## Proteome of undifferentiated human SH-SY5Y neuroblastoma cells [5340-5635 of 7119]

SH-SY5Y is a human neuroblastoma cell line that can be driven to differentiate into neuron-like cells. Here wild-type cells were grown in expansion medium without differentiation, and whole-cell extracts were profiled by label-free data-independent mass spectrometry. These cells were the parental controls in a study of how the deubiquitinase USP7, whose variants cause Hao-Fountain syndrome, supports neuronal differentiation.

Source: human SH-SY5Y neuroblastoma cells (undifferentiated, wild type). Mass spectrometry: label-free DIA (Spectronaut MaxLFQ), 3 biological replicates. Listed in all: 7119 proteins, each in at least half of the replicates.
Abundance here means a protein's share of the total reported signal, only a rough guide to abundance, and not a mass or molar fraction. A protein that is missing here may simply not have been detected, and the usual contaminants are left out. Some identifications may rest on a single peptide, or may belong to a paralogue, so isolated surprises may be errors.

Gene	Accession	Name	Abundance (ppm)	Found in
BORCS6	Q96GS4	BLOC-1-related complex subunit 6	5.6	3/3
LIN28B	Q6ZN17	Protein lin-28 homolog B	5.6	3/3
COX7A2L	O14548	Cytochrome c oxidase subunit 7A2-like, mitochondrial	5.6	3/3
NIPA1	Q7RTP0	Magnesium transporter NIPA1	5.6	3/3
SEMA4C	Q9C0C4	Semaphorin-4C	5.6	3/3
APH1A	Q96BI3	Gamma-secretase subunit APH-1A	5.6	3/3
LIMD1	Q9UGP4	LIM domain-containing protein 1	5.6	3/3
DYNLL2	Q96FJ2	Dynein light chain 2, cytoplasmic	5.6	3/3
CARD19	Q96LW7	Caspase recruitment domain-containing protein 19	5.6	3/3
SEPTIN5	Q99719	Septin-5	5.6	3/3
TMEM35A	Q53FP2	Novel acetylcholine receptor chaperone	5.6	3/3
CUL7	Q14999	Cullin-7	5.6	3/3
TJP2	Q9UDY2	Tight junction protein 2	5.6	3/3
NFKBIB	Q15653	NF-kappa-B inhibitor beta	5.6	3/3
PRDM10	Q9NQV6	PR domain zinc finger protein 10	5.6	3/3
GRAMD1A	Q96CP6	Protein Aster-A	5.6	3/3
PYCR3	Q53H96	Pyrroline-5-carboxylate reductase 3	5.6	3/3
RBM20	Q5T481	RNA-binding protein 20	5.5	3/3
EYA4	O95677	Protein phosphatase EYA4	5.5	3/3
CHCHD1	Q96BP2	Small ribosomal subunit protein mS37	5.5	3/3
TRMT11	Q7Z4G4	tRNA (guanine(10)-N(2))-methyltransferase TRMT11	5.5	3/3
GALC	P54803	Galactocerebrosidase	5.5	3/3
CYB561D2	O14569	Transmembrane reductase CYB561D2	5.5	3/3
NT5DC3	Q86UY8	5'-nucleotidase domain-containing protein 3	5.5	3/3
TLE5	Q08117	TLE family member 5	5.5	3/3
IFRD2	Q12894	Interferon-related developmental regulator 2	5.5	3/3
SPAG5	Q96R06	Sperm-associated antigen 5	5.5	3/3
TECPR1	Q7Z6L1	Tectonin beta-propeller repeat-containing protein 1	5.5	3/3
CDAN1	Q8IWY9	Codanin-1	5.5	3/3
BAG4	O95429	BAG family molecular chaperone regulator 4	5.5	3/3
GPATCH2	Q9NW75	G patch domain-containing protein 2	5.5	3/3
GSTT1	P30711	Glutathione S-transferase theta-1	5.5	3/3
N4BP2	Q86UW6	NEDD4-binding protein 2	5.5	3/3
ADISSP	Q9GZN8	Adipose-secreted signaling protein	5.5	3/3
ANKLE2	Q86XL3	Ankyrin repeat and LEM domain-containing protein 2	5.5	3/3
CAMSAP3	Q9P1Y5	Calmodulin-regulated spectrin-associated protein 3	5.5	3/3
SUFU	Q9UMX1	Suppressor of fused homolog	5.5	3/3
KCTD21	Q4G0X4	BTB/POZ domain-containing protein KCTD21	5.5	3/3
SMG9	Q9H0W8	Nonsense-mediated mRNA decay factor SMG9	5.5	3/3
BSDC1	Q9NW68	BSD domain-containing protein 1	5.5	3/3
ETV6	P41212	Transcription factor ETV6	5.5	3/3
ORMDL2	Q53FV1	ORM1-like protein 2	5.5	3/3
RRN3	Q9NYV6	RNA polymerase I-specific transcription initiation factor RRN3	5.5	3/3
SLC6A2	P23975	Sodium-dependent noradrenaline transporter	5.5	3/3
ANKRD44	Q8N8A2	Serine/threonine-protein phosphatase 6 regulatory ankyrin repeat subunit B	5.5	3/3
TMOD2	Q9NZR1	Tropomodulin-2	5.4	3/3
USP34	Q70CQ2	Ubiquitin carboxyl-terminal hydrolase 34	5.4	3/3
NHSL2	Q5HYW2	NHS-like protein 2	5.4	3/3
ZBED1	O96006	E3 SUMO-protein ligase ZBED1	5.4	3/3
KSR1	Q8IVT5	Kinase suppressor of Ras 1	5.4	3/3
NAT1	P18440	Arylamine N-acetyltransferase 1	5.4	3/3
CRTC1	Q6UUV9	CREB-regulated transcription coactivator 1	5.4	3/3
TOM1L2	Q6ZVM7	TOM1-like protein 2	5.4	3/3
KDM5C	P41229	Lysine-specific demethylase 5C	5.4	3/3
ZNF668	Q96K58	Zinc finger protein 668	5.4	3/3
LRSAM1	Q6UWE0	E3 ubiquitin-protein ligase LRSAM1	5.4	3/3
NAGA	P17050	Alpha-N-acetylgalactosaminidase	5.4	3/3
MAGI1	A0A087WT53	Isoform of Q96QZ7, Membrane-associated guanylate kinase, WW and PDZ domain-containing protein 1	5.4	3/3
SH3BP4	Q9P0V3	SH3 domain-binding protein 4	5.4	3/3
FAM241B	Q96D05	Protein FAM241B	5.4	2/3
CLYBL	Q8N0X4	Citramalyl-CoA lyase, mitochondrial	5.4	3/3
VPS11	Q9H270	Vacuolar protein sorting-associated protein 11 homolog	5.4	3/3
GATA2	P23769	Endothelial transcription factor GATA-2	5.3	3/3
ZWINT	O95229	Outer kinetochore KNL1 complex subunit ZWINT	5.3	3/3
ICA1	Q05084	Islet cell autoantigen 1	5.3	3/3
ITCH	Q96J02	E3 ubiquitin-protein ligase Itchy homolog	5.3	3/3
ZFAND1	Q8TCF1	AN1-type zinc finger protein 1	5.3	3/3
OSCP1	Q8WVF1	Protein OSCP1	5.3	3/3
GNB1L	Q9BYB4	Guanine nucleotide-binding protein subunit beta-like protein 1	5.3	3/3
L3HYPDH	Q96EM0	Trans-3-hydroxy-L-proline dehydratase	5.3	3/3
FEV	Q99581	Protein FEV	5.3	3/3
TPST1	O60507	Protein-tyrosine sulfotransferase 1	5.3	3/3
ATG12	O94817	Ubiquitin-like protein ATG12	5.3	3/3
IBA57	Q5T440	Iron-sulfur cluster assembly factor IBA57, mitochondrial	5.3	3/3
KNSTRN	Q9Y448	Small kinetochore-associated protein	5.3	3/3
TAF10	Q12962	Transcription initiation factor TFIID subunit 10	5.3	3/3
QSOX2	Q6ZRP7	Sulfhydryl oxidase 2	5.3	3/3
FAM169A	Q9Y6X4	Soluble lamin-associated protein of 75 kDa	5.3	3/3
GON4L	Q3T8J9	GON-4-like protein	5.3	3/3
UACA	Q9BZF9	Uveal autoantigen with coiled-coil domains and ankyrin repeats	5.3	3/3
OTUD4	Q01804	OTU domain-containing protein 4	5.3	3/3
CDK19	Q9BWU1	Cyclin-dependent kinase 19	5.3	3/3
KCMF1	Q9P0J7	E3 ubiquitin-protein ligase KCMF1	5.3	3/3
MTERF3	Q96E29	Transcription termination factor 3, mitochondrial	5.2	3/3
ANAPC16	Q96DE5	Anaphase-promoting complex subunit 16	5.2	3/3
ERCC4	Q92889	DNA repair endonuclease XPF	5.2	3/3
MRPS12	O15235	Small ribosomal subunit protein uS12m	5.2	3/3
AIF1L	Q9BQI0	Allograft inflammatory factor 1-like	5.2	3/3
SRXN1	Q9BYN0	Sulfiredoxin-1	5.2	3/3
MBD4	O95243	Methyl-CpG-binding domain protein 4	5.2	3/3
ESRRG	P62508	Estrogen-related receptor gamma	5.2	3/3
BCOR	Q6W2J9	BCL-6 corepressor	5.2	3/3
UCKL1	Q9NWZ5	Uridine-cytidine kinase-like 1	5.2	3/3
KDM1B	Q8NB78	Lysine-specific histone demethylase 2	5.2	3/3
ELP6	Q0PNE2	Elongator complex protein 6	5.2	2/3
ZSCAN25	Q6NSZ9	Zinc finger and SCAN domain-containing protein 25	5.2	3/3
WDR81	Q562E7	WD repeat-containing protein 81	5.2	3/3
POLR3B	Q9NW08	DNA-directed RNA polymerase III subunit RPC2	5.2	3/3
RSL24D1	Q9UHA3	Probable ribosome biogenesis protein RLP24	5.2	3/3
ING1	Q9UK53	Inhibitor of growth protein 1	5.2	3/3
CHGB	P05060	Secretogranin-1	5.2	3/3
NCAPH2	Q6IBW4	Condensin-2 complex subunit H2	5.2	3/3
PROSER1	Q86XN7	Proline and serine-rich protein 1	5.2	3/3
RAD54L2	Q9Y4B4	Helicase ARIP4	5.2	3/3
AHDC1	Q5TGY3	Transcription factor Gibbin	5.2	3/3
BAP1	Q92560	Ubiquitin carboxyl-terminal hydrolase BAP1	5.2	3/3
STAT2	P52630	Signal transducer and activator of transcription 2	5.2	3/3
PHOX2B	Q99453	Paired mesoderm homeobox protein 2B	5.2	3/3
PRAME	P78395	Melanoma antigen preferentially expressed in tumors	5.1	3/3
PCMTD2	Q9NV79	Protein-L-isoaspartate O-methyltransferase domain-containing protein 2	5.1	3/3
WRN	Q14191	Bifunctional 3'-5' exonuclease/ATP-dependent helicase WRN	5.1	3/3
CBX4	O00257	E3 SUMO-protein ligase CBX4	5.1	3/3
SCAMP2	O15127	Secretory carrier-associated membrane protein 2	5.1	3/3
CDKN2A	P42771	Cyclin-dependent kinase inhibitor 2A	5.1	3/3
MMP2	P08253	72 kDa type IV collagenase	5.1	3/3
TUBGCP6	Q96RT7	Gamma-tubulin complex component 6	5.1	3/3
HMGXB4	Q9UGU5	HMG domain-containing protein 4	5.1	3/3
PSD3	Q9NYI0	PH and SEC7 domain-containing protein 3	5.1	3/3
CFAP36	Q96G28	Cilia- and flagella-associated protein 36	5.1	3/3
ZNF516	Q92618	Zinc finger protein 516	5.1	3/3
BCKDHB	P21953	2-oxoisovalerate dehydrogenase subunit beta, mitochondrial	5.1	3/3
XPA	P23025	DNA repair protein complementing XP-A cells	5.1	3/3
MTG1	Q9BT17	Mitochondrial ribosome-associated GTPase 1	5.1	3/3
IFNLR1	Q8IU57	Interferon lambda receptor 1	5.1	3/3
ACSL4	O60488	Long-chain-fatty-acid--CoA ligase 4	5.1	3/3
BBS2	Q9BXC9	BBSome complex member BBS2	5.1	3/3
TRABD	Q9H4I3	TraB domain-containing protein	5.1	3/3
TMCC3	Q9ULS5	Transmembrane and coiled-coil domain protein 3	5.1	3/3
RALGAPA2	Q2PPJ7	Ral GTPase-activating protein subunit alpha-2	5.1	3/3
ODF2	Q5BJF6	Outer dense fiber protein 2	5.1	3/3
MANBAL	Q9NQG1	Protein MANBAL	5.1	3/3
AGTPBP1	Q9UPW5	Cytosolic carboxypeptidase 1	5.1	3/3
GNG10	P50151	Guanine nucleotide-binding protein G(I)/G(S)/G(O) subunit gamma-10	5.1	3/3
ATG4C	Q96DT6	Cysteine protease ATG4C	5.1	3/3
PXMP2	Q9NR77	Peroxisomal membrane protein 2	5.1	2/3
CNOT4	O95628	CCR4-NOT transcription complex subunit 4	5	3/3
TWNK	Q96RR1	Twinkle mtDNA helicase	5	3/3
QRSL1	Q9H0R6	Glutamyl-tRNA(Gln) amidotransferase subunit A, mitochondrial	5	3/3
ZNF462	Q96JM2	Zinc finger protein 462	5	3/3
CEP128	Q6ZU80	Centrosomal protein of 128 kDa	5	3/3
FLVCR1	Q9Y5Y0	Choline/ethanolamine transporter FLVCR1	5	3/3
TRANK1	O15050	TPR and ankyrin repeat-containing protein 1	5	3/3
NEPRO	F8WDL7	Isoform of Q6NW34, Nucleolus and neural progenitor protein	5	3/3
GALNT6	Q8NCL4	Polypeptide N-acetylgalactosaminyltransferase 6	5	3/3
GTF2IRD1	Q9UHL9	General transcription factor II-I repeat domain-containing protein 1	5	3/3
NEO1	Q92859	Neogenin	5	3/3
RNF138	Q8WVD3	E3 ubiquitin-protein ligase RNF138	5	3/3
CHAF1A	Q13111	Chromatin assembly factor 1 subunit A	5	3/3
ZFYVE16	Q7Z3T8	Zinc finger FYVE domain-containing protein 16	5	3/3
AP1S2	A0A5F9ZHW1	Isoform of P56377, AP complex subunit sigma	5	3/3
TSR2	Q969E8	Pre-rRNA-processing protein TSR2 homolog	5	3/3
COL2A1	P02458	Collagen alpha-1(II) chain	5	3/3
MVP	Q14764	Major vault protein	5	3/3
FAP	Q12884	Prolyl endopeptidase FAP	5	3/3
DNAJC5	Q9H3Z4	DnaJ homolog subfamily C member 5	5	3/3
SARDH	Q9UL12	Sarcosine dehydrogenase, mitochondrial	5	3/3
MAN1A2	O60476	Mannosyl-oligosaccharide 1,2-alpha-mannosidase IB	5	3/3
UNC13B	O14795	Protein unc-13 homolog B	5	3/3
PDE5A	O76074	cGMP-specific 3',5'-cyclic phosphodiesterase	5	3/3
DMD	P11532	Dystrophin	4.9	3/3
TAF3	Q5VWG9	Transcription initiation factor TFIID subunit 3	4.9	3/3
RNF123	Q5XPI4	E3 ubiquitin-protein ligase RNF123	4.9	3/3
WLS	Q5T9L3	Protein wntless homolog	4.9	3/3
UBP1	Q9NZI7	Upstream-binding protein 1	4.9	3/3
MAPK7	Q13164	Mitogen-activated protein kinase 7	4.9	3/3
TCEAL7	Q9BRU2	Transcription elongation factor A protein-like 7	4.9	3/3
C5orf24	Q7Z6I8	UPF0461 protein C5orf24	4.9	3/3
PEX16	Q9Y5Y5	Peroxisomal membrane protein PEX16	4.9	3/3
DMTN	Q08495	Dematin	4.9	3/3
ZNF354C	Q86Y25	Zinc finger protein 354C	4.9	3/3
KIAA1191	Q96A73	Putative monooxygenase p33MONOX	4.9	3/3
IFT140	Q96RY7	Intraflagellar transport protein 140 homolog	4.9	3/3
TENM4	Q6N022	Teneurin-4	4.9	3/3
R3HDM1	Q15032	R3H domain-containing protein 1	4.9	3/3
MALSU1	Q96EH3	Mitochondrial assembly of ribosomal large subunit protein 1	4.9	3/3
PCGF2	P35227	Polycomb group RING finger protein 2	4.9	3/3
RAB5IF	Q9BUV8	GEL complex subunit OPTI	4.9	3/3
GGT7	Q9UJ14	Glutathione hydrolase 7	4.9	3/3
CSF1	P09603	Macrophage colony-stimulating factor 1	4.9	3/3
REEP2	Q9BRK0	Receptor expression-enhancing protein 2	4.9	3/3
PHF20L1	A0A0A0MQS0	Isoform of A8MW92, PHD finger protein 20-like protein 1	4.9	3/3
RLF	Q13129	Zinc finger protein Rlf	4.9	3/3
YIF1A	O95070	Protein YIF1A	4.9	3/3
ABR	Q12979	Active breakpoint cluster region-related protein	4.9	3/3
STMN3	Q9NZ72	Stathmin-3	4.9	3/3
GGA3	Q9NZ52	ADP-ribosylation factor-binding protein GGA3	4.9	3/3
CAMKK2	Q96RR4	Calcium/calmodulin-dependent protein kinase kinase 2	4.9	3/3
CERT1	Q9Y5P4	Ceramide transfer protein	4.9	3/3
ANKRD11	Q6UB99	Ankyrin repeat domain-containing protein 11	4.9	3/3
NCEH1	Q6PIU2	Neutral cholesterol ester hydrolase 1	4.9	3/3
TBL1X	O60907	F-box-like/WD repeat-containing protein TBL1X	4.9	3/3
GPR89A/GPR89B	B7ZAQ6	Golgi pH regulator A	4.9	3/3
EHBP1	Q8NDI1	EH domain-binding protein 1	4.9	3/3
PDZD8	Q8NEN9	PDZ domain-containing protein 8	4.9	3/3
MT-ND5	P03915	NADH-ubiquinone oxidoreductase chain 5	4.9	3/3
ARK2N	Q96B23	Protein ARK2N	4.9	3/3
Mgu	P10746	Uroporphyrinogen-III synthase	4.8	3/3
MSRB3	Q8IXL7	Methionine-R-sulfoxide reductase B3	4.8	3/3
SLC33A1	O00400	Acetyl-coenzyme A transporter 1	4.8	3/3
SUMF1	Q8NBK3	Formylglycine-generating enzyme	4.8	3/3
ZNF536	O15090	Zinc finger protein 536	4.8	3/3
RETSAT	Q6NUM9	All-trans-retinol 13,14-reductase	4.8	3/3
NSUN4	Q96CB9	5-cytosine rRNA methyltransferase NSUN4	4.8	3/3
NOS1	P29475	Nitric oxide synthase 1	4.8	2/3
AGO1	Q9UL18	Protein argonaute-1	4.8	3/3
IFT70A	Q86WT1	Intraflagellar transport protein 70A	4.8	3/3
CLCN3	P51790	H(+)/Cl(-) exchange transporter 3	4.8	3/3
NCALD	P61601	Neurocalcin-delta	4.8	3/3
PAAT	Q9H8K7	ATPase PAAT	4.8	3/3
RBPJ	Q06330	Recombining binding protein suppressor of hairless	4.8	3/3
SRSF12	Q8WXF0	Serine/arginine-rich splicing factor 12	4.8	3/3
IQCB1	Q15051	IQ calmodulin-binding motif-containing protein 1	4.8	3/3
URB2	Q14146	Unhealthy ribosome biogenesis protein 2 homolog	4.8	3/3
OTUD7B	Q6GQQ9	OTU domain-containing protein 7B	4.7	3/3
RAB22A	Q9UL26	Ras-related protein Rab-22A	4.7	3/3
DVL3	Q92997	Segment polarity protein dishevelled homolog DVL-3	4.7	3/3
INPP5B	P32019	Type II inositol 1,4,5-trisphosphate 5-phosphatase	4.7	3/3
PYGO2	Q9BRQ0	Pygopus homolog 2	4.7	3/3
LYSMD1	Q96S90	LysM and putative peptidoglycan-binding domain-containing protein 1	4.7	3/3
BCL2L1	Q07817	Bcl-2-like protein 1	4.7	3/3
CCM2	Q9BSQ5	Cerebral cavernous malformations 2 protein	4.7	3/3
METTL5	Q9NRN9	rRNA N(6)-adenosine-methyltransferase METTL5	4.7	3/3
TAF6L	Q9Y6J9	TAF6-like RNA polymerase II p300/CBP-associated factor-associated factor 65 kDa subunit 6L	4.7	3/3
DOCK11	Q5JSL3	Dedicator of cytokinesis protein 11	4.7	3/3
SFXN2	Q96NB2	Sideroflexin-2	4.7	3/3
TTC19	Q6DKK2	Tetratricopeptide repeat protein 19, mitochondrial	4.7	3/3
CRTC2	Q53ET0	CREB-regulated transcription coactivator 2	4.7	3/3
TTC38	Q5R3I4	Tetratricopeptide repeat protein 38	4.7	3/3
CEP85	Q6P2H3	Centrosomal protein of 85 kDa	4.7	3/3
DTL	Q9NZJ0	Denticleless protein homolog	4.7	3/3
MTFMT	Q96DP5	Methionyl-tRNA formyltransferase, mitochondrial	4.7	3/3
ARHGEF17	Q96PE2	Rho guanine nucleotide exchange factor 17	4.7	3/3
SUN2	Q9UH99	SUN domain-containing protein 2	4.7	3/3
ZBTB33	Q86T24	Transcriptional regulator Kaiso	4.6	3/3
TRIM65	Q6PJ69	E3 ubiquitin-protein ligase TRIM65	4.6	3/3
SPATA20	Q8TB22	Spermatogenesis-associated protein 20	4.6	3/3
KIF14	Q15058	Kinesin-like protein KIF14	4.6	3/3
PLA2G15	Q8NCC3	Lysosomal phospholipase A and acyltransferase	4.6	3/3
SMAD3	P84022	Mothers against decapentaplegic homolog 3	4.6	3/3
RAP2C	Q9Y3L5	Ras-related protein Rap-2c	4.6	2/3
NUP42	O15504	Nucleoporin NUP42	4.6	3/3
STBD1	O95210	Starch-binding domain-containing protein 1	4.6	3/3
PLEKHG3	A0A8C8NWT4	Isoform of A1L390, Pleckstrin homology domain-containing family G member 3	4.6	3/3
DENND2B	P78524	DENN domain-containing protein 2B	4.6	3/3
HLCS	P50747	Biotin--protein ligase	4.6	3/3
BRMS1L	Q5PSV4	Breast cancer metastasis-suppressor 1-like protein	4.6	3/3
DPH6	Q7L8W6	Diphthine--ammonia ligase	4.6	3/3
MSRA	Q9UJ68	Mitochondrial peptide methionine sulfoxide reductase	4.6	3/3
GMDS	O60547	GDP-mannose 4,6 dehydratase	4.6	3/3
NISCH	Q9Y2I1	Nischarin	4.6	3/3
FBLN1	P23142	Fibulin-1	4.6	3/3
SLC7A6OS	Q96CW6	Probable RNA polymerase II nuclear localization protein SLC7A6OS	4.6	3/3
SDK1	Q7Z5N4	Protein sidekick-1	4.5	3/3
TUBGCP4	Q9UGJ1	Gamma-tubulin complex component 4	4.5	3/3
ELP5	Q8TE02	Elongator complex protein 5	4.5	3/3
MINDY3	Q9H8M7	Ubiquitin carboxyl-terminal hydrolase MINDY-3	4.5	3/3
PTGR1	Q14914	Prostaglandin reductase 1	4.5	3/3
DYRK1A	Q13627	Dual specificity tyrosine-phosphorylation-regulated kinase 1A	4.5	3/3
CNOT8	Q9UFF9	CCR4-NOT transcription complex subunit 8	4.5	3/3
CPS1	P31327	Carbamoyl-phosphate synthase [ammonia], mitochondrial	4.5	3/3
AURKA	O14965	Aurora kinase A	4.5	3/3
CTSF	Q9UBX1	Cathepsin F	4.5	3/3
HMCES	Q96FZ2	Abasic site processing protein HMCES	4.5	3/3
PIAS3	Q9Y6X2	E3 SUMO-protein ligase PIAS3	4.5	3/3
FTSJ1	Q9UET6	tRNA (cytidine(32)/guanosine(34)-2'-O)-methyltransferase	4.5	3/3
STK11IP	Q8N1F8	Serine/threonine-protein kinase 11-interacting protein	4.5	3/3
TUBA4A	P68366	Tubulin alpha-4A chain	4.5	3/3
GATA4	P43694	Transcription factor GATA-4	4.5	3/3
VRK3	Q8IV63	Serine/threonine-protein kinase VRK3	4.5	3/3
AASS	Q9UDR5	Alpha-aminoadipic semialdehyde synthase, mitochondrial	4.5	3/3
MAD2L1BP	Q15013	MAD2L1-binding protein	4.5	3/3
MTURN	Q8N3F0	Maturin	4.5	3/3
MVB12B	Q9H7P6	Multivesicular body subunit 12B	4.5	3/3
MRPL35	Q9NZE8	Large ribosomal subunit protein bL35m	4.4	3/3
CCND1	P24385	G1/S-specific cyclin-D1	4.4	3/3
SPIRE1	Q08AE8	Protein spire homolog 1	4.4	3/3
STX1B	P61266	Syntaxin-1B	4.4	3/3
ZCCHC9	Q8N567	Zinc finger CCHC domain-containing protein 9	4.4	3/3
COMMD6	Q7Z4G1	COMM domain-containing protein 6	4.4	3/3
L1CAM	P32004	Neural cell adhesion molecule L1	4.4	3/3
ZBTB11	O95625	Zinc finger and BTB domain-containing protein 11	4.4	3/3
COL3A1	P02461	Collagen alpha-1(III) chain	4.4	3/3
SIRT6	Q8N6T7	NAD-dependent protein deacylase sirtuin-6	4.4	3/3
RIMS3	Q9UJD0	Regulating synaptic membrane exocytosis protein 3	4.4	3/3
ASB9	Q96DX5	Ankyrin repeat and SOCS box protein 9	4.4	3/3
PIGO	Q8TEQ8	GPI ethanolamine phosphate transferase 3, catalytic subunit	4.4	3/3
TAF5L	O75529	TAF5-like RNA polymerase II p300/CBP-associated factor-associated factor 65 kDa subunit 5L	4.4	3/3
KRT8	P05787	Keratin, type II cytoskeletal 8	4.4	2/3
WDR54	Q9H977	WD repeat-containing protein 54	4.4	3/3
KLF16	Q9BXK1	Krueppel-like factor 16	4.4	3/3
COMMD7	Q86VX2	COMM domain-containing protein 7	4.4	3/3
TUT4	Q5TAX3	Terminal uridylyltransferase 4	4.4	3/3
MAP3K4	Q9Y6R4	Mitogen-activated protein kinase kinase kinase 4	4.4	3/3
TACC2	O95359	Transforming acidic coiled-coil-containing protein 2	4.4	3/3
PHF2	O75151	Lysine-specific demethylase PHF2	4.4	3/3
VPS37A	Q8NEZ2	Vacuolar protein sorting-associated protein 37A	4.4	3/3